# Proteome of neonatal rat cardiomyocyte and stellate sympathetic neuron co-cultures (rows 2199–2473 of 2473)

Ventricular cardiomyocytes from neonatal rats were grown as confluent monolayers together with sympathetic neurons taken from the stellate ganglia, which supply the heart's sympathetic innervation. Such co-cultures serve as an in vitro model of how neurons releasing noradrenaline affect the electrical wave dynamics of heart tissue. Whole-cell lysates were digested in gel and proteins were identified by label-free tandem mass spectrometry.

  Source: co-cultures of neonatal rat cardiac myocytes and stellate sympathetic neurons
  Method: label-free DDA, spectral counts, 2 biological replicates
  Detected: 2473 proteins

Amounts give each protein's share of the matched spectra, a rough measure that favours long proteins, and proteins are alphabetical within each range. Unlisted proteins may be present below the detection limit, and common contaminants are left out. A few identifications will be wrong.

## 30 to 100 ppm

| Gene | Protein id | Name |
| --- | --- | --- |
| A0JPQ7 | A0JPQ7 | Uncharacterized protein C19orf47 homolog |
| AABR07005588.1 | A0ABK0LET2 | THUMP domain containing 1 |
| Aak1 | P0C1X8 | AP2-associated protein kinase 1 |
| Abcf2 | A0A096MIV5 | ATP binding cassette subfamily F member 2 |
| Abi1 | Q9QZM5 | Abl interactor 1 |
| Actr1b | B2RYJ7 | Beta-centractin |
| Acyp1 | A0A0G2K899 | acylphosphatase |
| Adipoq | Q8K3R4 | 30 kDa adipocyte complement-related protein |
| Agpat4 | Q924S1 | 1-acyl-sn-glycerol-3-phosphate acyltransferase delta |
| Agpat5 | A0ABK0M2Y8 | 1-acylglycerol-3-phosphate O-acyltransferase 5 |
| Akap1 | O88884 | A-kinase anchor protein 1, mitochondrial |
| Akap8 | Q63014 | A-kinase anchor protein 8 |
| Anapc1 | A6HQ36 | Anaphase-promoting complex subunit 1 |
| Anapc2 | F7EWF8 | Anaphase-promoting complex subunit 2 |
| Ankrd17 | A0A8I6AAR9 | Ankyrin repeat domain-containing protein 17 |
| Ano10 | A0ABK0LE79 | Anoctamin |
| Ano6 | A0A8I6AA94 | Anoctamin |
| Ap3m1 | P53676 | AP-3 complex subunit mu-1 |
| Aplp2 | P15943 | Amyloid beta precursor like protein 2 |
| Apobec2 | A6JIE5 | mRNA(cytosine(6666)) deaminase |
| Aqp1 | P29975 | Aquaporin-1 |
| Arf5 | P84083 | ADP-ribosylation factor 5 |
| Arfrp1 | Q63055 | ADP-ribosylation factor-related protein 1 |
| Ascc3 | F1LPQ2 | Activating signal cointegrator 1 complex subunit 3 |
| Atl2 | A0ABK0L7Q4 | Atlastin GTPase 2 |
| Atp5mpl | D3Z9R8 | ATP synthase subunit ATP5MPL, mitochondrial |
| Atp6v1d | A0A8I6A161 | V-type proton ATPase subunit D |
| Atp6v1f | P50408 | V-type proton ATPase subunit F |
| Bdh2 | D4A1J4 | Dehydrogenase/reductase SDR family member 6 |
| Bpnt1 | Q9Z1N4 | 3'(2'),5'-bisphosphate nucleotidase 1 |
| Bysl | Q80WL2 | Bystin |
| C1h11orf58 | A6I8D2 | Small acidic protein |
| Carm1 | Q4AE70 | Histone-arginine methyltransferase CARM1 |
| Cd1d | Q63493 | Antigen-presenting glycoprotein CD1d |
| Cdc23 | A0A8I6AB31 | Cell division cycle 23 |
| Cdc73 | Q4V8C8 | Parafibromin |
| Cds2 | Q91XU8 | Phosphatidate cytidylyltransferase 2 |
| Cecr2 | F1LYI0 | Chromatin remodeling regulator CECR2 |
| Clic2 | Q5M883 | Chloride intracellular channel protein 2 |
| Cmklr1 | O35786 | Chemerin-like receptor 1 |
| Cmtm3 | A0A8I5ZUD6 | CKLF-like MARVEL transmembrane domain containing 3 |
| Cnpy4 | B1WC84 | Canopy 4 homolog (Zebrafish) |
| Cog3 | A0ABK0LEZ8 | Conserved oligomeric Golgi complex subunit 3 |
| Commd5 | Q9ERR2 | COMM domain-containing protein 5 |
| Copg2 | D4ABY2 | Coatomer subunit gamma-2 |
| Copz2 | A0ABK0LAY8 | Coatomer subunit zeta |
| Coro6 | Q920J3 | Coronin-6 |
| Cox20 | A0ABK0KZQ7 | Cytochrome c oxidase assembly protein COX20, mitochondrial |
| Cpne1 | D4A1R8 | Copine-1 |
| Creg1 | B2GUX7 | Cellular repressor of E1A-stimulated genes 1 |
| Creld1 | Q4V7F2 | Protein disulfide isomerase Creld1 |
| Crkl | Q5U2U2 | Crk-like protein |
| Csad | Q64611 | Cysteine sulfinic acid decarboxylase |
| Csgalnact2 | A6IL55 | Hexosyltransferase |
| Cstf3 | F1M4W7 | Cleavage stimulation factor subunit 3 |
| Cyp4f5 | P51870 | Cytochrome P450 4F5 |
| Dek | Q6AXS3 | Protein DEK |
| Dera | F1M1H0 | deoxyribose-phosphate aldolase |
| Dglucy | D4A9W3 | D-glutamate cyclase, mitochondrial |
| Dhtkd1 | Q4KLP0 | 2-oxoadipate dehydrogenase complex component E1 |
| Dnajc7 | A0A0G2K435 | DnaJ homolog subfamily C member 7 |
| Dst | A0A8I5ZQD4 | Dystonin |
| Ebna1bp2 | M0RDZ0 | EBNA1 binding protein 2 |
| Ecsit | Q5XIC2 | Evolutionarily conserved signaling intermediate in Toll pathway, mitochondrial |
| Eef1e1 | A0A8I6A4G8 | Eukaryotic translation elongation factor 1 epsilon 1 |
| Ehbp1l1 | A0A8I5ZY32 | EH domain binding protein 1-like 1 |
| Eif2b5 | Q64350 | Translation initiation factor eIF2B subunit epsilon |
| Eln | Q99372 | Elastin |
| Eml1 | Q4V8C3 | Echinoderm microtubule-associated protein-like 1 |
| Epb41 | A6ISR5 | Protein 4.1 |
| Epn1 | O88339 | Epsin-1 |
| Exoc4 | Q62824 | Exocyst complex component 4 |
| Fam114a2 | A0ABK0LAK6 | Family with sequence similarity 114, member A2 |
| Fam120c | A0A8I6A052 | Family with sequence similarity 120 member C |
| Fam210b | F7FD17 | Similar to RIKEN cDNA 2010011I20 (Predicted), isoform CRA_a |
| Fam91a1 | B2RYP3 | Fam91a1 protein |
| Fam98a | Q5FWT1 | Protein FAM98A |
| Fat1 | A0A8I6AQL3 | FAT atypical cadherin 1 |
| Fau | P62864 | Small ribosomal subunit protein eS30 |
| Fbxo6 | Q923V4 | F-box only protein 6 |
| Fcgrt | P13599 | IgG receptor FcRn large subunit p51 |
| Fhl3 | A0A8I6A1C9 | Four and a half LIM domains 3 |
| Fkbp8 | Q3B7U9 | Peptidyl-prolyl cis-trans isomerase FKBP8 |
| Galm | Q66HG4 | Galactose mutarotase |
| Galnt2 | D3ZFD2 | Polypeptide N-acetylgalactosaminyltransferase |
| Gbp2 | Q63663 | Guanylate-binding protein 2 |
| Gk | Q63060 | Glycerol kinase |
| Glb1l | F7FBB9 | Glb1l protein |
| Gopc | A0A8I5ZTW6 | Golgi-associated PDZ and coiled-coil motif-containing protein |
| Gpx3 | P23764 | Glutathione peroxidase 3 |
| Grb2 | P62994 | Growth factor receptor-bound protein 2 |
| Gsta4 | P14942 | Glutathione S-transferase alpha-4 |
| Gtpbp1 | D2XV59 | GTP-binding protein 1 |
| Gtpbp4 | Q99P77 | GTP-binding protein 4 |
| H4f3 | M0R7B4 | H1.3 linker histone, cluster member |
| Hacd3 | A6J5D7 | Very-long-chain (3R)-3-hydroxyacyl-CoA dehydratase |
| Hax1 | Q7TSE9 | HCLS1-associated protein X-1 |
| Higd1a | Q8VH49 | HIG1 domain family member 1A, mitochondrial |
| Hint3 | Q8K3P7 | Adenosine 5'-monophosphoramidase HINT3 |
| Hmgcl | P97519 | Hydroxymethylglutaryl-CoA lyase, mitochondrial |
| Hmgcs1 | P17425 | Hydroxymethylglutaryl-CoA synthase, cytoplasmic |
| Hmox2 | P23711 | Heme oxygenase 2 |
| Ifi30 | Q499T2 | Gamma-interferon-inducible lysosomal thiol reductase |
| Impact | Q5GFD9 | Protein IMPACT |
| Inppl1 | Q9WVR3 | Phosphatidylinositol 3,4,5-trisphosphate 5-phosphatase 2 |
| Ipo11 | A0ABK0LEZ4 | Importin N-terminal domain-containing protein |
| Itga3 | I4DUB5 | Integrin alpha 3 variant B |
| Itga6 | A0ABK0LL92 | Integrin subunit alpha 6 |
| Itga9 | D3ZN51 | Integrin subunit alpha 9 |
| Kdsr | A0A8I6AMK1 | 3-dehydrosphinganine reductase |
| Klhl41 | Q9ER30 | Kelch-like protein 41 |
| Kpna3 | Q56R18 | Importin subunit alpha |
| Lamtor3 | Q5U204 | Ragulator complex protein LAMTOR3 |
| Lancl1 | Q9QX69 | Glutathione S-transferase LANCL1 |
| Larp4b | A0A8I6AUI4 | La ribonucleoprotein 4B |
| Lbp | Q63313 | Lipopolysaccharide-binding protein |
| Lmf2 | A1L1J9 | Lipase maturation factor 2 |
| Loh11cr2a | A6KUF6 | Loss of heterozygosity, 11, chromosomal region 2, gene A homolog (Human), isoform CRA_a |
| Lpgat1l1 | Q6TXI6 | LRRGT00013 |
| Lrrc8a | Q4V8I7 | Volume-regulated anion channel subunit LRRC8A |
| Lsm12 | A6HJG9 | Protein LSM12 homolog |
| Lsm8 | A6IE42 | U6 snRNA-associated Sm-like protein LSm8 |
| Lss | P48450 | Lanosterol synthase |
| Map2k3 | F7EXM7 | mitogen-activated protein kinase kinase |
| Map6 | Q63560 | Microtubule-associated protein 6 |
| Marveld1 | D3ZR15 | MARVEL domain containing 1 |
| Mdp1 | D4A4U3 | Magnesium-dependent phosphatase 1 |
| Mfsd1 | D3ZV75 | Lysosomal dipeptide transporter MFSD1 |
| Mgat1 | Q09325 | Alpha-1,3-mannosyl-glycoprotein 2-beta-N-acetylglucosaminyltransferase |
| Mgll | Q8R431 | Monoglyceride lipase |
| Mgp | P08494 | Matrix Gla protein |
| Mink1 | F1LP90 | Misshapen-like kinase 1 |
| Mpp1 | Q5BK33 | 55 kDa erythrocyte membrane protein |
| Mrpl21 | A0A8I5ZYV7 | Large ribosomal subunit protein bL21m |
| Mrpl48 | A0ABK0LPD6 | Mitochondrial ribosomal protein L48 |
| Mrps25 | Q4QR80 | Small ribosomal subunit protein mS25 |
| Mrps5 | D3ZYT2 | Small ribosomal subunit protein uS5m |
| Myl9 | Q64122 | Myosin regulatory light polypeptide 9 |
| Myo5a | Q9QYF3 | Unconventional myosin-Va |
| Myo9b | Q63358 | Unconventional myosin-IXb |
| Naa11 | Q4V8K3 | N-alpha-acetyltransferase 11 |
| Ndufb11 | A6JZT7 | NADH dehydrogenase [ubiquinone] 1 beta subcomplex subunit 11, mitochondrial |
| Nek9 | A0A8I6AQL7 | Serine/threonine-protein kinase Nek9 |
| Nemf | A0A8I6A9M7 | Ribosome quality control complex subunit NEMF |
| Nfkb1 | Q63369 | Nuclear factor NF-kappa-B p105 subunit |
| Nhp2 | A6HE60 | H/ACA ribonucleoprotein complex subunit 2 |
| Nipsnap1 | A0A8I6ALY8 | Nipsnap homolog 1 |
| Nol7 | D3ZAQ6 | Nucleolar protein 7 |
| Nol9 | A0A8I5YBW7 | Polynucleotide 5'-hydroxyl-kinase NOL9 |
| Npl | Q66H59 | N-acetylneuraminate lyase |
| Npm3 | D3ZYK9 | Nucleoplasmin-3 |
| Nup37 | A0A8I6GDJ4 | Nucleoporin 37 |
| Nup88 | O08658 | Nuclear pore complex protein Nup88 |
| Nxf1 | O88984 | Nuclear RNA export factor 1 |
| Ogt | P56558 | UDP-N-acetylglucosamine--peptide N-acetylglucosaminyltransferase 110 kDa subunit |
| Papss1 | A0A0G2K0L0 | Bifunctional 3'-phosphoadenosine 5'-phosphosulfate synthase 1 |
| Parl | Q3B8P0 | Presenilin-associated rhomboid-like protein, mitochondrial |
| Pdp1 | O88483 | [Pyruvate dehydrogenase [acetyl-transferring]]-phosphatase 1, mitochondrial |
| Pdpr | A0A8I5ZQQ3 | Pyruvate dehydrogenase phosphatase regulatory subunit, mitochondrial |
| Pf4 | P06765 | Platelet factor 4 |
| Pgghg | A6HXL9 | Protein-glucosylgalactosylhydroxylysine glucosidase |
| Phldb2 | D4A779 | Pleckstrin homology-like domain, family B, member 2 |
| Pign | A6JST6 | GPI ethanolamine phosphate transferase 1 |
| Pigt | A0A8I6GIH3 | Phosphatidylinositol glycan anchor biosynthesis, class T |
| Pkn1 | Q63433 | Serine/threonine-protein kinase N1 |
| Plat | P19637 | Tissue-type plasminogen activator |
| Plscr3 | Q6QBQ4 | Phospholipid scramblase 3 |
| Pltp | E9PSP1 | Phospholipid transfer protein |
| Pofut1 | Q6EV70 | GDP-fucose protein O-fucosyltransferase 1 |
| Polr2a | D4A5A6 | DNA-directed RNA polymerase subunit |
| Popdc1 | Q3BCU4 | Popeye domain-containing protein 1 |
| Ppm1a | P20650 | Protein phosphatase 1A |
| Ppp5c | P53042 | Serine/threonine-protein phosphatase 5 |
| Prkab1 | P80386 | 5'-AMP-activated protein kinase subunit beta-1 |
| Prkag1 | P80385 | 5'-AMP-activated protein kinase subunit gamma-1 |
| Prss23 | Q6AY61 | Serine protease 23 |
| Prxl2a | Q6AXX6 | Peroxiredoxin-like 2A |
| Pspc1 | Q4KLH4 | Paraspeckle component 1 |
| Psph | Q5M819 | Phosphoserine phosphatase |
| Ptgr2 | Q5BK81 | Prostaglandin reductase 2 |
| Ptpmt1 | P0C089 | Phosphatidylglycerophosphatase and protein-tyrosine phosphatase 1 |
| Q62614 | Q62614 | Na-Ca exchanger isoform NACA1 |
| Q642A4 | Q642A4 | UPF0598 protein C8orf82 homolog |
| Q6TXE7 | Q6TXE7 | Growth hormone-regulated TBC protein 1 |
| Qsox2 | D3ZP13 | Sulfhydryl oxidase |
| Rab2b | A0A8I6G3N4 | RAB2B, member RAS oncogene family |
| Rab35 | Q5U316 | Ras-related protein Rab-35 |
| Rad21 | A0A8I6ANZ0 | RAD21 homolog (S. pombe) |
| Rad50 | Q9JIL8 | DNA repair protein RAD50 |
| Rap1a | P62836 | Ras-related protein Rap-1A |
| Rbm12 | A0A9K3Y8G9 | RNA-binding protein 12 |
| rCG_36369 | A6IQ98 | RCG36369, isoform CRA_b |
| rCG_46767 | A6IX68 | RCG46767, isoform CRA_b |
| rCG_46902 | A6IXW2 | Nucleoporin SEH1 |
| rCG_59309 | A6K7R0 | RCG59309 |
| Rdh11 | Q6TUD3 | NADP-retinol dehydrogenase |
| RGD1565969_predicted | A6KPN3 | Similar to 5730405I09Rik protein (Predicted), isoform CRA_b |
| Rnps1 | Q6AYK1 | RNA-binding protein with serine-rich domain 1 |
| Romo1 | A6KI91 | Reactive oxygen species modulator 1 |
| Rpa1 | Q7TP21 | Replication protein A subunit |
| Rpl22l1 | A6IHJ4 | Ribosomal protein L22 like 1 |
| Rrm1 | A0A8I5Y915 | Ribonucleoside-diphosphate reductase |
| Sap18 | A0ABK0LBN4 | 18 kDa Sin3-associated polypeptide |
| Sart1 | Q5XIW8 | U4/U6.U5 tri-snRNP-associated protein 1 |
| Sec61b | F7F271 | Protein transport protein Sec61 subunit beta |
| Sema3c | F7FHT4 | Semaphorin-3C |
| Septin5 | Q9JJM9 | Septin-5 |
| Sidt2 | D3ZEH5 | SID1 transmembrane family member 2 |
| Skic3 | D3ZL50 | SKI3 subunit of superkiller complex |
| Slc20a2 | Q63488 | Sodium-dependent phosphate transporter 2 |
| Slc25a22 | A0A0G2K5L2 | Mitochondrial glutamate carrier 1 |
| Slc27a4 | A6JTS4 | Arachidonate--CoA ligase |
| Slc29a3 | Q80WK7 | Equilibrative nucleoside transporter 3 |
| Slc39a7 | Q6MGB4 | Zinc transporter SLC39A7 |
| Smarca2 | E9PTG1 | SWI/SNF related, matrix associated, actin dependent regulator of chromatin, subfamily a, member 2 |
| Smarcd2 | O54772 | SWI/SNF-related matrix-associated actin-dependent regulator of chromatin subfamily D member 2 |
| Snrpa | A0A9K3Y6T2 | U1 small nuclear ribonucleoprotein A |
| Snx4 | A0A8I6AAD8 | Sorting nexin-4 |
| Sorbs3 | A6HTJ5 | Vinexin |
| Specc1 | A0A0G2K5D7 | Sperm antigen with calponin homology and coiled-coil domains 1 |
| Spns1 | Q2YDU8 | Protein spinster homolog 1 |
| Sppl2a | A0A0G2JYA3 | Signal peptide peptidase-like 2A |
| Sptlc2 | Q3B7D2 | Serine palmitoyltransferase 2 |
| Srd5a3 | Q5RJM1 | Polyprenal reductase |
| Srp19 | A0A8I6AFH8 | Signal recognition particle 19 kDa protein |
| Ssbl1 | D3ZLH9 | Small RNA binding exonuclease protection factor La like 1 |
| Stag2 | A0A0G2K4D9 | Cohesin subunit SA |
| Stim1 | P84903 | Stromal interaction molecule 1 |
| Strip1 | G3V8E2 | Striatin-interacting protein 1 |
| Suox | Q07116 | Sulfite oxidase, mitochondrial |
| Supt5h | A0A8I5ZR84 | Transcription elongation factor SPT5 |
| Swap70 | D3ZRE7 | Switching B-cell complex subunit SWAP70 |
| Sympk | A0A0G2K1E5 | Symplekin scaffold protein |
| Tbl1x | A0A0G2JY80 | TBL1X/Y related 1 |
| Them4 | Q566R0 | Acyl-coenzyme A thioesterase THEM4 |
| Tial1 | A0A9K3Y710 | Nucleolysin TIAR |
| Timm13 | P62076 | Mitochondrial import inner membrane translocase subunit Tim13 |
| Timm23 | O35093 | Mitochondrial import inner membrane translocase subunit Tim23 |
| Timm9 | Q9WV97 | Mitochondrial import inner membrane translocase subunit Tim9 |
| Timmdc1 | Q6AY94 | Complex I assembly factor TIMMDC1, mitochondrial |
| Timp2 | P30121 | Metalloproteinase inhibitor 2 |
| Tmed3 | Q6AY25 | Transmembrane emp24 domain-containing protein 3 |
| Tmed4 | A6IKS4 | Transmembrane emp24 protein transport domain containing 4 (Predicted), isoform CRA_b |
| Tmed5 | Q6AXN3 | Transmembrane emp24 domain-containing protein 5 |
| Tmem106b | Q6AYA5 | Transmembrane protein 106B |
| Tmem87a | A6HPI7 | Transmembrane protein 87A (Predicted) |
| Tmod1 | P70567 | Tropomodulin-1 |
| Tnpo2 | D3ZER6 | Transportin 2 |
| Tor1aip2 | Q6P752 | Torsin-1A-interacting protein 2 |
| Tprg1l | A8WCF8 | Tumor protein p63-regulated gene 1-like protein |
| Trappc11 | D3ZHI8 | Trafficking protein particle complex subunit 11 |
| Trim47 | A6HKU0 | E3 ubiquitin-protein ligase TRIM47 |
| Trim55 | Q5PQN5 | Tripartite motif-containing protein 55 |
| Trpv2 | Q9WUD2 | Transient receptor potential cation channel subfamily V member 2 |
| Tst | P24329 | Thiosulfate sulfurtransferase |
| Tuba1b | Q6P9V9 | Tubulin alpha-1B chain |
| Tubgcp2 | A6HXD6 | Gamma-tubulin complex component |
| Txnrd2 | Q9Z0J5 | Thioredoxin reductase 2, mitochondrial |
| U2af1 | A0A8I5ZV21 | U2 small nuclear RNA auxiliary factor 1 |
| Ube2d2 | P62839 | Ubiquitin-conjugating enzyme E2 D2 |
| Ube2k | A0A8I6A356 | Ubiquitin-conjugating enzyme E2 K |
| Uchl1 | Q00981 | Ubiquitin carboxyl-terminal hydrolase isozyme L1 |
| Unc13c | Q62770 | Protein unc-13 homolog C |
| Unc5b | O08722 | Netrin receptor UNC5B |
| Usp19 | Q6J1Y9 | Ubiquitin carboxyl-terminal hydrolase 19 |
| Usp24 | A0A8I6A2B7 | ubiquitinyl hydrolase 1 |
| Vbp1 | A6KU95 | Prefoldin subunit 3 |
| Wbp11 | Q5PQQ2 | WW domain-binding protein 11 |
| Wdfy3 | A0A8I6A7K7 | WD repeat and FYVE domain-containing protein 3 |
| Wdr26 | F1LTR1 | WD repeat-containing protein 26 |
| Yipf3 | Q6TUD4 | Protein YIPF3 |
| Yy1 | Q8CHJ4 | Transcription factor YY2 |
| Zc3hav1 | Q8K3Y6 | Zinc finger CCCH-type antiviral protein 1 |
| Zfp207 | A6HHB3 | RCG33491, isoform CRA_a |
| Znf354c | Q9EPU7 | Zinc finger protein 354C |